## KPNA6 (Importin subunit alpha) in Equus caballus

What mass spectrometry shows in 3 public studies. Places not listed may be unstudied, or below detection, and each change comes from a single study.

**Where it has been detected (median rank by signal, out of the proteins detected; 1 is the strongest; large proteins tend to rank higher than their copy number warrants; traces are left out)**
* myofibroblasts [no. 1100 of 3200 (1 study)]
* superficial digital flexor tendon [no. 2600 of 4600 (1 study)]
* deep digital flexor tendon [no. 2500 of 3900 (1 study)]
* common digital extensor tendon [no. 2400 of 3800 (1 study)]
* right atrium [no. 3000 of 4800 (1 study)]